## Rattus norvegicus Hopx (Homeodomain-only protein)

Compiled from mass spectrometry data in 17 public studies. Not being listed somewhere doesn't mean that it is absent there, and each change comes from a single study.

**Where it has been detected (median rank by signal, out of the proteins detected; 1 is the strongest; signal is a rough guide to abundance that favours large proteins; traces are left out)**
- glomerulus: no. 940 of 6200 (1 study)
- lung: no. 890 of 5100 (3 studies, 790 to 3200)
- kidney tubules: no. 1000 of 5900 (1 study)
- heart: no. 2200 of 4600 (3 studies, 1800 to 4100)
- trigeminal ganglion: no. 2300 of 4800 (1 study)
- left atrium: no. 2700 of 5600 (1 study)
- PC12 cells: no. 2500 of 3900 (1 study)
- kidney: no. 3600 of 7600 (2 studies, 3300 to 3900)
- right atrium: no. 3100 of 5700 (1 study)
- cerebral cortex: no. 2600 of 3900 (1 study)
- spinal cord: no. 3000 of 5100 (2 studies, 1400 to 4700)
- hippocampus: no. 3100 of 4800 (1 study)
- left ventricle: no. 3300 of 5400 (1 study)
- testis: no. 3800 of 5600 (1 study)
- right ventricle: no. 3700 of 5300 (1 study)

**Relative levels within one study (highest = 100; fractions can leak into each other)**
- lung 100, spleen 11, brain 8, heart 5, down to testis 3
- lung 100, testis 13, kidney 8

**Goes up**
- angiotumoroids of primary rat breast tumor cells co-cultured with adipose-derived microvascular fragments in low-attachment culture vs spheroids of rat adipose-derived microvascular fragments grown in low-attachment culture | angiotumoroid (tumor cells plus microvascular fragments) vs microvascular fragment spheroid | quantified only in Angiotumoroid (n=4)
- hippocampus of 8.5-month-old male rats | NHE6 knockout vs wild type | 1.5x (n=7)

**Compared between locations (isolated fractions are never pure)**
- Rattus norvegicus | kidney vs lung | 27x lower (n=8, technical repeats)
- Rattus norvegicus | lung vs kidney | 12x higher (n=4)